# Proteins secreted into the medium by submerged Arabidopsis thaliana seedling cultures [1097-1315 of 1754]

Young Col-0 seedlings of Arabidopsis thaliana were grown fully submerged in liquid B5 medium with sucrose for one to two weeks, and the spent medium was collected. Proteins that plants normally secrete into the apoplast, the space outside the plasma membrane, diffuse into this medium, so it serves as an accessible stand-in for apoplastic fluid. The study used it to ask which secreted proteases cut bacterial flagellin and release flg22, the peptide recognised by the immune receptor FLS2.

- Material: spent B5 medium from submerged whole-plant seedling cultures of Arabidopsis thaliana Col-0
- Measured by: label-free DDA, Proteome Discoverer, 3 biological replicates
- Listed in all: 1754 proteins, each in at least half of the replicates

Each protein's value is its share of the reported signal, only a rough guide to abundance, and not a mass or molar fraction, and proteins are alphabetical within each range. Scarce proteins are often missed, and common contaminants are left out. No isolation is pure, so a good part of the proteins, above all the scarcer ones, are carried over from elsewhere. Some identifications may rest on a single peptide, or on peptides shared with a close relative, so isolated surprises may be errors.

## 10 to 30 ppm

| Gene name | Description |
| --- | --- |
| ABA2 | Xanthoxin dehydrogenase |
| ACCT2 | Acetyl-CoA acetyltransferase 2 |
| ACR12 | ACT domain-containing protein ACR12 |
| ADH2 | Alcohol dehydrogenase class-3 |
| AGD12 | ADP-ribosylation factor GTPase-activating protein AGD12 |
| ALS | Acetolactate synthase, chloroplastic |
| At1g04850 | ubiquitin-associated (UBA)/TS-N domain-containing protein |
| At1g09640 | Probable elongation factor 1-gamma 1 |
| At1g17030 | unknown protein |
| At1g19290 | Putative pentatricopeptide repeat-containing protein At1g19290 |
| AT1G19900.1 | glyoxal oxidase-related protein |
| At1g21350 | Thioredoxin superfamily protein |
| At1g28680 | HXXXD-type acyl-transferase family protein |
| AT1G29920.1 | chlorophyll A/B-binding protein 2 |
| At1g30720 | Berberine bridge enzyme-like 10 |
| At1g56700 | Peptidase C15, pyroglutamyl peptidase I-like |
| At1g64760 | Glucan endo-1,3-beta-glucosidase 8 |
| At1g69510 | cAMP-regulated phosphoprotein 19-related protein |
| At1g70430 | Protein kinase superfamily protein |
| At1g74260 | Probable phosphoribosylformylglycinamidine synthase, chloroplastic/mitochondrial |
| At1g80270 | Pentatricopeptide repeat-containing protein At1g80270, mitochondrial |
| At2g02050 | NADH dehydrogenase [ubiquinone] 1 beta subcomplex subunit 7 |
| At2g04570 | GDSL esterase/lipase At2g04570 |
| At2g15860 | unknown protein |
| At2g19940 | Probable N-acetyl-gamma-glutamyl-phosphate reductase, chloroplastic |
| At2g20760 | Clathrin light chain 1 |
| At2g21620 | Adenine nucleotide alpha hydrolases-like superfamily protein |
| At2g28720 | Histone H2B.3 |
| At2g28790 | Pathogenesis-related thaumatin superfamily protein |
| At2g40660 | Nucleic acid-binding, OB-fold-like protein |
| At2g43945 | unknown protein |
| At2g44050 | 6,7-dimethyl-8-ribityllumazine synthase, chloroplastic |
| At2g44570 | Endoglucanase 15 |
| At3g04010 | O-Glycosyl hydrolases family 17 protein |
| At3g05180 | GDSL esterase/lipase At3g05180 |
| At3g08947 | ARM repeat superfamily protein |
| At3g12390 | Nascent polypeptide-associated complex subunit alpha-like protein 1 |
| At3g20790 | NAD(P)-binding Rossmann-fold superfamily protein |
| At3g22850 | Aluminium induced protein with YGL and LRDR motifs |
| At3g27200 | Cupredoxin superfamily protein |
| At3g27220 | Kelch repeat-containing protein At3g27220 |
| At3g47560 | alpha/beta-Hydrolases superfamily protein |
| At3g50270 | HXXXD-type acyl-transferase family protein |
| AT3G61540.1 | alpha/beta-Hydrolases superfamily protein |
| At4g09670 | Uncharacterized oxidoreductase At4g09670 |
| AT4G12520.1 | Bifunctional inhibitor/lipid-transfer protein/seed storage 2S albumin superfamily protein |
| AT4G13390.1 | Proline-rich extensin-like family protein |
| At4g13780 | Methionine--tRNA ligase, cytoplasmic |
| AT4G17100.1 |  |
| At4g17830 | Acetylornithine deacetylase |
| At4g22230 | Defensin-like protein 96 |
| At4g24430 | Rhamnogalacturonate lyase family protein |
| At4g24830 | Argininosuccinate synthase, chloroplastic |
| At4g26910 | Dihydrolipoyllysine-residue succinyltransferase component of 2-oxoglutarate dehydrogenase complex 2, mitochondrial |
| At4g31140 | Glucan endo-1,3-beta-glucosidase 5 |
| At4g34215 | Probable carbohydrate esterase At4g34215 |
| At4g36945 | PLC-like phosphodiesterases superfamily protein |
| At5g10460 | Haloacid dehalogenase-like hydrolase (HAD) superfamily protein |
| At5g12450 | FBD-like domain family protein |
| At5g12950 | Putative glycosyl hydrolase of unknown function (DUF1680) |
| At5g13450 | ATP synthase subunit O, mitochondrial |
| At5g23250 | Succinate--CoA ligase [ADP-forming] subunit alpha-2, mitochondrial |
| At5g27470 | Serine--tRNA ligase, cytoplasmic |
| At5g28840 | GDP-mannose 3,5-epimerase |
| At5g39110 | Germin-like protein subfamily 1 member 14 |
| AT5G43400.1 | Uncharacterised conserved protein UCP015417, vWA |
| At5g43830 | Aluminium induced protein with YGL and LRDR motifs |
| At5g45670 | GDSL esterase/lipase At5g45670 |
| At5g51560 | Leucine-rich repeat protein kinase family protein |
| AT5G53080.1 | Tetratricopeptide repeat (TPR)-like superfamily protein |
| At5g55070 | Dihydrolipoyllysine-residue succinyltransferase component of 2-oxoglutarate dehydrogenase complex 1, mitochondrial |
| At5g56260 | Putative 4-hydroxy-4-methyl-2-oxoglutarate aldolase 3 |
| AT5G56350.1 | Pyruvate kinase family protein |
| At5g61510 | GroES-like zinc-binding alcohol dehydrogenase family protein |
| At5g61820 | FUNCTIONS IN: molecular_function unknown |
| At5g66090 | unknown protein |
| ATJ3 | Chaperone protein dnaJ 3 |
| ATPC1 | ATP synthase gamma chain 1, chloroplastic |
| AVP1 | Pyrophosphate-energized vacuolar membrane proton pump 1 |
| BCAT6 | Branched-chain-amino-acid aminotransferase 6 |
| BGLU40 | Beta-glucosidase 40 |
| BGLU42 | Beta-glucosidase 42 |
| BGLU46 | Beta-glucosidase 46 |
| BTF3 | Basic transcription factor 3 |
| CARA | Carbamoyl phosphate synthase small chain, chloroplastic |
| CB5-A | Cytochrome b5 isoform A |
| CBBY | CBBY-like protein |
| CBSCBS2 | SNF1-related protein kinase regulatory subunit gamma-1-like |
| CBSX2 | CBS domain-containing protein CBSX2, chloroplastic |
| CCT1 | T-complex protein 1 subunit alpha |
| CCT3 | T-complex protein 1 subunit gamma |
| CERK1 | Chitin elicitor receptor kinase 1 |
| CLPP3 | ATP-dependent Clp protease proteolytic subunit 3, chloroplastic |
| CLPR1 | ATP-dependent Clp protease proteolytic subunit-related protein 1, chloroplastic |
| COR15A | Protein COLD-REGULATED 15A, chloroplastic |
| COX5B-1 | Cytochrome c oxidase subunit 5b-1, mitochondrial |
| CRK13 | Cysteine-rich receptor-like protein kinase 13 |
| CXE12 | Probable carboxylesterase 12 |
| CXE5 | Probable carboxylesterase 5 |
| CXE7 | Probable carboxylesterase 7 |
| CYP38 | Peptidyl-prolyl cis-trans isomerase CYP38, chloroplastic |
| CYTB5-B | Cytochrome b5 isoform B |
| DJ1A | Protein DJ-1 homolog A |
| DJ1F | DJ-1 protein homolog F |
| DRT101 | Phosphoacetylglucosamine mutase |
| EBM | Mannosylglycoprotein endo-beta-mannosidase |
| EIF(ISO)4G1 | Eukaryotic translation initiation factor isoform 4G-1 |
| ENDO3 | Endonuclease 3 |
| ESP3 | Pre-mRNA-splicing factor ATP-dependent RNA helicase DEAH1 |
| FAP1 | Fatty-acid-binding protein 1 |
| FD3 | Ferredoxin-3, chloroplastic |
| FER | Receptor-like protein kinase FERONIA |
| FIM5 | Fimbrin-5 |
| GAPA2 | Glyceraldehyde-3-phosphate dehydrogenase GAPA2, chloroplastic |
| GASA4 | Gibberellin-regulated protein 4 |
| GAT1 | Thioredoxin M3, chloroplastic |
| GATA | Glutamyl-tRNA(Gln) amidotransferase subunit A, chloroplastic/mitochondrial |
| GGH1 | Gamma-glutamyl hydrolase 1 |
| GLT1 | Glutamate synthase 1 [NADH], chloroplastic |
| GLYR1 | Glyoxylate/succinic semialdehyde reductase 1 |
| GRXC1 | Glutaredoxin-C1 |
| GSTU13 | Glutathione S-transferase U13 |
| GSTZ1 | Glutathione S-transferase Z1 |
| GWD1 | Alpha-glucan water dikinase 1, chloroplastic |
| HINT1 | Adenylylsulfatase HINT1 |
| HIPL1 | HIPL1 protein |
| HO1 | Heme oxygenase 1, chloroplastic |
| HSP70-4 | Heat shock 70 kDa protein 4 |
| IRK | Probable LRR receptor-like serine/threonine-protein kinase IRK |
| ISPG | 4-hydroxy-3-methylbut-2-en-1-yl diphosphate synthase (ferredoxin), chloroplastic |
| LACS4 | Long chain acyl-CoA synthetase 4 |
| LFNR2 | Ferredoxin--NADP reductase, leaf isozyme 2, chloroplastic |
| LIGB | Extradiol ring-cleavage dioxygenase |
| LKHA4 | Leucine aminopeptidase |
| LOX2 | Lipoxygenase 2, chloroplastic |
| LTP5 | Non-specific lipid-transfer protein 5 |
| MDAR3 | Monodehydroascorbate reductase 3 |
| MES2 | Methylesterase 2 |
| MLP328 | MLP-like protein 328 |
| MNS2 | Mannosyl-oligosaccharide 1,2-alpha-mannosidase MNS2 |
| MPPbeta | Probable mitochondrial-processing peptidase subunit beta, mitochondrial |
| MSBP2 | Membrane steroid-binding protein 2 |
| MSRA3 | Peptide methionine sulfoxide reductase A3 |
| MUR1 | GDP-mannose 4,6 dehydratase 2 |
| NAGLU | Alpha-N-acetylglucosaminidase |
| NDPK2 | Nucleoside diphosphate kinase II, chloroplastic |
| NTF2 | Nuclear transport factor 2 |
| NTF2A | Nuclear transport factor 2A |
| PAD2 | Proteasome subunit alpha type-7-B |
| PAP20 | Probable purple acid phosphatase 20 |
| PAP9 | Probable inactive purple acid phosphatase 9 |
| PBP2 | PYK10-binding protein 2 |
| PDCB5 | PLASMODESMATA CALLOSE-BINDING PROTEIN 5 |
| PDIL2-3 | Protein disulfide-isomerase 2-3 |
| PDLP2 | Plasmodesmata-located protein 2 |
| PED1 | 3-ketoacyl-CoA thiolase 2, peroxisomal |
| PER17 | Peroxidase 17 |
| PER27 | Peroxidase 27 |
| PER47 | Peroxidase 47 |
| PER61 | Probable peroxidase 61 |
| PER62 | Peroxidase 62 |
| PFP-BETA1 | Pyrophosphate--fructose 6-phosphate 1-phosphotransferase subunit beta 1 |
| PGD1 | 6-phosphogluconate dehydrogenase, decarboxylating 1, chloroplastic |
| PK | Pyridoxal kinase |
| PME1 | Pectinesterase 1 |
| PME41 | Probable pectinesterase/pectinesterase inhibitor 41 |
| PPC3 | Phosphoenolpyruvate carboxylase 3 |
| PPC3-1.2 | Probable protein phosphatase 2C 20 |
| PSAD2 | Photosystem I reaction center subunit II-2, chloroplastic |
| PSBQ2 | Oxygen-evolving enhancer protein 3-2, chloroplastic |
| PSP | Phosphoserine phosphatase, chloroplastic |
| PUR5 | Phosphoribosylformylglycinamidine cyclo-ligase, chloroplastic |
| PYRE-F | Uridine 5'-monophosphate synthase |
| RABA2A | Ras-related protein RABA2a |
| RABC1 | Ras-related protein RABC1 |
| RABD2C | Ras-related protein RABD2c |
| RBP45C | Polyadenylate-binding protein RBP45C |
| RD22 | BURP domain protein RD22 |
| REM1.4 | Remorin 1.4 |
| RH38 | DEAD-box ATP-dependent RNA helicase 38 |
| RL4 | Protein RADIALIS-like 4 |
| RPL21A | Large ribosomal subunit protein eL21z/eL21y |
| RPN2A | 26S proteasome non-ATPase regulatory subunit 1 homolog A |
| RPN9A | 26S proteasome non-ATPase regulatory subunit 13 homolog A |
| RPS10B | Small ribosomal subunit protein eS10y |
| RPS14C | Small ribosomal subunit protein uS11x |
| RPS19C | Small ribosomal subunit protein eS19x |
| RPS26C | Small ribosomal subunit protein eS26x |
| RPS7C | Small ribosomal subunit protein eS7x |
| RPT2B | 26S proteasome regulatory subunit 4 homolog B |
| RPT5A | 26S proteasome regulatory subunit 6A homolog A |
| SAL3 | Probable 3'(2'),5'-bisphosphate nucleotidase 3 |
| SBT2.3 | Subtilisin-like protease SBT2.3 |
| SCL18 | Scarecrow-like protein 18 |
| SCPL54 | Putative serine carboxypeptidase-like 54 |
| SDR1 | (+)-neomenthol dehydrogenase |
| SKP1A | SKP1-like protein 1A |
| SOBER1 | Carboxylesterase SOBER1 |
| SOX | Sulfite oxidase |
| SUR1 | S-alkyl-thiohydroximate lyase SUR1 |
| TENA_E | Bifunctional TENA-E protein |
| TIM13 | Mitochondrial import inner membrane translocase subunit TIM13 |
| TMK4 | Receptor-like kinase TMK4 |
| TRX7 | Thioredoxin H7 |
| TS1 | Threonine synthase 1, chloroplastic |
| TSN1 | Ribonuclease TUDOR 1 |
| TUBB5 | Tubulin beta-5 chain |
| UBP12 | Ubiquitin C-terminal hydrolase 12 |
| UCR1-2 | Cytochrome b-c1 complex subunit Rieske-2, mitochondrial |
| UGD2 | UDP-glucose 6-dehydrogenase 2 |
| UGT74F2 | UDP-glycosyltransferase 74F2 |
| URE | Urease |
| VAMP722 | Vesicle-associated membrane protein 722 |
| VDAC3 | Mitochondrial outer membrane protein porin 3 |
| VHA-a3 | V-type proton ATPase subunit a3 |
| WPP2 | WPP domain-containing protein 2 |
| WRKY66 | Probable WRKY transcription factor 66 |
| XTH22 | Xyloglucan endotransglucosylase/hydrolase protein 22 |
| XTH9 | Xyloglucan endotransglucosylase/hydrolase protein 9 |